# Zymomonas mobilis ZMO1885 NADH:flavin oxidoreductase/NADH oxidase

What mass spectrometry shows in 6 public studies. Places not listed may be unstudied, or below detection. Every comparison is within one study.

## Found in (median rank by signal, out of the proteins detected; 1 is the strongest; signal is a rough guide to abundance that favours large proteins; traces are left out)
- cultured cells  rank 420 of 1500 (6 studies, 280 to 500)

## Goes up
- cell pellets of Zymomonas mobilis ZM4 expressing Caulobacter crescentus glycosyl hydrolase GH3; cellobiose-adapted growth vs glucose growth: 5.4-fold (n=3)
- cell pellets of Zymomonas mobilis ZM4 expressing Caulobacter crescentus glycosyl hydrolase GH3; sucrose-adapted growth vs glucose growth: 1.8-fold (n=3)
- extracellular fraction (culture supernatant) of Zymomonas mobilis ZM4 expressing Caulobacter crescentus glycosyl hydrolase GH3; cellobiose-adapted growth vs glucose growth: 3.2-fold (n=3)
- extracellular fraction (culture supernatant) of Zymomonas mobilis ZM4 expressing Caulobacter crescentus glycosyl hydrolase GH3; sucrose-adapted growth vs glucose growth: 2.2-fold (n=3)
- Zymomonas mobilis ZM4 cells grown in rich medium with glucose; aerobic vs anaerobic growth, rich medium, growth phase: 2.1-fold (n=3)
- Zymomonas mobilis ZM4 cells grown in rich medium with glucose; aerobic vs anaerobic growth, rich medium, stationary phase: 3.3-fold (n=3)
- anaerobic minimal-medium cultures of Zymomonas mobilis ZM4 grown on glucose; 6 h vs first sample during ammonium-limited shift to N2 fixation: 1.6-fold (n=3)
- Zymomonas mobilis ZM4 cultures grown anaerobically; 100% hydrolysate vs minimal medium: 2.4-fold (n=3)
- Zymomonas mobilis ZM4 cultures grown anaerobically; 0.1 M isobutanol vs untreated minimal medium: 1.6-fold (n=4)
- Zymomonas mobilis ZM4 cultures grown anaerobically; 0.15 M isobutanol vs untreated minimal medium: 2.9-fold (n=4)